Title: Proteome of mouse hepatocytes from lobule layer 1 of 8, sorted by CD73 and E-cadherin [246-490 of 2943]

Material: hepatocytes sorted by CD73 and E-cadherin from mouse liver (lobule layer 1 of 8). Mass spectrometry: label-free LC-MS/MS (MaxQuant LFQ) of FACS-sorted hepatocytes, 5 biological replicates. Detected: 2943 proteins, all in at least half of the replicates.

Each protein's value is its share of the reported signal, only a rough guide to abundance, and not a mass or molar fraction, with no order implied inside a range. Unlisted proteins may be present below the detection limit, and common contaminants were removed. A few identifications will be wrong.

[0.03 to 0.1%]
- 4931406C07Rik [Q91V76]
- Aass [Q99K67]
- Abcb11 [Q9QY30]
- Abhd14b [Q8VCR7]
- Acaa1a [Q921H8]
- Acad11 [Q80XL6]
- Acadsb [Q9DBL1]
- Acat2 [Q8CAY6]
- Acot1 [O55137]
- Acox2 [Q9QXD1]
- Acsl5 [Q8JZR0]
- Acsm5 [Q8BGA8]
- Acta1/Actc1/Actg2/… [P68134]
- Actn4 [P57780]
- Ak3 [Q9WTP7]
- Akr1c13 [Q8VC28]
- Akr1d1 [Q8VCX1]
- Akr7a2 [Q8CG76]
- Alad [P10518]
- Aldh5a1 [Q8BWF0]
- Aldh8a1 [Q8BH00]
- Anxa6 [P14824]
- Aox3 [G3X982]
- Apoe [P08226]
- Asl [Q91YI0]
- Atp1a1 [Q8VDN2]
- Atp5f1d [Q9D3D9]
- Atp5f1e [P56382]
- Atp5me [Q06185]
- Atp5mf [P56135]
- Atp5mg [Q9CPQ8]
- Atp5pf [P97450]
- Baat [Q91X34]
- Bckdha [P50136]
- Bckdhb [Q6P3A8]
- Blvrb [Q923D2]
- C3 [P01027]
- Calm3/Calm2/Calm1/… [P0DP28]
- Canx [P35564]
- Cct2 [P80314]
- Ces3b [Q8VCU1]
- Cisd1 [Q91WS0]
- Coq8a [Q60936]
- Cox5b [P19536]
- Cox6a1 [P43024]
- Cox6c [Q9CPQ1]
- Cpt1a [P97742]
- Crot [Q9DC50]
- Cryz [P47199]
- Csad [Q9DBE0]
- Cth [Q8VCN5]
- Ctsb [P10605]
- Ctsd [P18242]
- Cyc1 [Q9D0M3]
- Cyp2a12 [P56593]
- Cyp2a5/Cyp2a4 [P20852]
- Cyp2c23 [E9Q5K4]
- Cyp2c37 [P56654]
- Cyp2c70 [Q91W64]
- Cyp2d22 [Q9JKY7]
- Ddt [O35215]
- Decr2 [Q9WV68]
- Dhrs4 [Q99LB2]
- Dhtkd1 [A2ATU0]
- Dlat [Q8BMF4]
- Dlst [Q9D2G2]
- Dpp4 [P28843]
- Dpys [Q9EQF5]
- Ech1 [O35459]
- Eci2 [Q9WUR2]
- Eef1g [Q9D8N0]
- Egfr [Q01279]
- Eif4a1 [P60843]
- Entpd5 [Q9WUZ9]
- Faah [O08914]
- Fdx1 [P46656]
- Gatad2a [Q8CHY6]
- Gatd3 [Q9D172]
- Gbe1 [Q9D6Y9]
- Gc [P21614]
- Gcat [O88986]
- Gdi2 [Q61598]
- Glo1 [Q9CPU0]
- Gm20441 [G3UYJ7]
- Gm4952 [Q5FW57]
- Gpd2 [Q64521]
- Gpt [Q8QZR5]
- Grhpr [Q91Z53]
- Grpel1 [Q99LP6]
- Gstm3 [P19639]
- Gstt1 [Q64471]
- Gys2 [Q8VCB3]
- H1-2 [P15864]
- H6pd [Q8CFX1]
- Hagh [Q99KB8]
- Hdhd3 [Q9CYW4]
- Hdlbp [Q8VDJ3]
- Hibch [Q8QZS1]
- Hint2 [Q9D0S9]
- Hnrnpa3 [Q8BG05]
- Hnrnpk [B2M1R6]
- Hnrnpu [Q8VEK3]
- Hsd11b1 [P50172]
- Hsd17b12 [O70503]
- Hsd17b2 [P51658]
- Hsp90aa1 [P07901]
- Iars2 [Q8BIJ6]
- Idh3a [Q9D6R2]
- Keg1 [Q9DCY0]
- Khk [P97328]
- Kmo [Q91WN4]
- Lactb [Q9EP89]
- Lactb2 [Q99KR3]
- Letm1 [Q9Z2I0]
- Lgals9 [O08573]
- Lmna [P48678]
- Lrp1 [Q91ZX7]
- Lrpprc [Q6PB66]
- Lrrc59 [Q922Q8]
- Mccc1 [Q99MR8]
- Mccc2 [Q3ULD5]
- Me1 [P06801]
- Mmut [P16332]
- Mpst [Q99J99]
- Mtarc1 [Q9CW42]
- Mtch2 [Q791V5]
- Mug1 [P28665]
- Mup3 [P04939]
- Myh9 [Q8VDD5]
- Myo1b [P46735]
- Nadk2 [Q8C5H8]
- Nat8f2 [Q8CHQ9]
- Ndrg2 [Q9QYG0]
- Ndufa10 [Q99LC3]
- Ndufa9 [Q9DC69]
- Ndufs2 [Q91WD5]
- Ndufv1 [Q91YT0]
- Nit2 [Q9JHW2]
- Ogdh [Q60597]
- Opa1 [P58281]
- Pabpc1 [P29341]
- Park7 [Q99LX0]
- Pbld2 [Q9CXN7]
- Pcca [Q91ZA3]
- Pccb [Q99MN9]
- Pdha1 [P35486]
- Pdhb [Q9D051]
- Pdia5 [Q921X9]
- Pdia6 [Q922R8]
- Pebp1 [P70296]
- Pecr [Q99MZ7]
- Pgam1 [Q9DBJ1]
- Phyh [O35386]
- Pklr [P53657]
- Plec [Q9QXS1]
- Pm20d1 [Q8C165]
- Ppa1 [Q9D819]
- Ppib [P24369]
- Prdx3 [P20108]
- Prdx4 [O08807]
- Psap [Q61207]
- Pzp [Q61838]
- Qdpr [Q8BVI4]
- Rack1 [P68040]
- Rdh16f1 [E9Q9P8]
- Rida [P52760]
- Rpl10/Rpl10l [Q6ZWV3]
- Rpl10a [P53026]
- Rpl11 [Q9CXW4]
- Rpl12 [P35979]
- Rpl13 [P47963]
- Rpl14 [Q9CR57]
- Rpl15 [Q9CZM2]
- Rpl18 [P35980]
- Rpl18a [P62717]
- Rpl23a [P62751]
- Rpl26 [P61255]
- Rpl27 [P61358]
- Rpl28 [P41105]
- Rpl3 [P27659]
- Rpl37a [P61514]
- Rpl5 [P47962]
- Rpl7 [P14148]
- Rpl7a [P12970]
- Rpl8 [P62918]
- Rplp0 [P14869]
- Rplp1 [P47955]
- Rplp2 [P99027]
- Rpn2 [Q9DBG6]
- Rps10 [P63325]
- Rps11 [P62281]
- Rps13 [P62301]
- Rps15 [P62843]
- Rps16 [P14131]
- Rps18 [P62270]
- Rps19 [Q9CZX8]
- Rps2 [P25444]
- Rps23 [P62267]
- Rps27a [P62983]
- Rps3 [P62908]
- Rps4x [P62702]
- Rps6 [P62754]
- Rps7 [P62082]
- Rps8 [P62242]
- Rps9 [Q6ZWN5]
- Rpsa [P14206]
- Sdhb [Q9CQA3]
- Sec14l2 [Q99J08]
- Serpina1c [Q00896]
- Serpina3k [P07759]
- Shmt1 [P50431]
- Slc1a2 [P43006]
- Slc25a1 [Q8JZU2]
- Slc25a10 [Q9QZD8]
- Slc25a20 [Q9Z2Z6]
- Slc25a3 [Q8VEM8]
- Slco1a1 [Q9QXZ6]
- Slco1b2 [Q9JJL3]
- Snd1 [Q78PY7]
- Sptan1 [P16546]
- Sptbn2 [Q68FG2]
- Stard10 [Q9JMD3]
- Sucla2 [Q9Z2I9]
- Sult2a8 [Q8BGL3]
- Tecr [Q9CY27]
- Tkfc [Q8VC30]
- Tmt1a [Q8C6B0]
- Tpm3-rs7 [D3Z2H9]
- Trap1 [Q9CQN1]
- Tuba1c [P68373]
- Txn [P10639]
- Ugdh [O70475]
- Ugp2 [Q91ZJ5]
- Ugt1a6 [Q64435]
- Ugt3a2 [Q8JZZ0]
- Uqcrb [Q9D855]
- Uqcrfs1 [Q9CR68]
- Uqcrq [Q9CQ69]
- Urah [Q9CRB3]
- Usp48 [Q3V0C5]
- Vapa [Q9WV55]
- Vwa8 [Q8CC88]
- Xdh [Q00519]
- Ywhae [P62259]
- Ywhaz [P63101]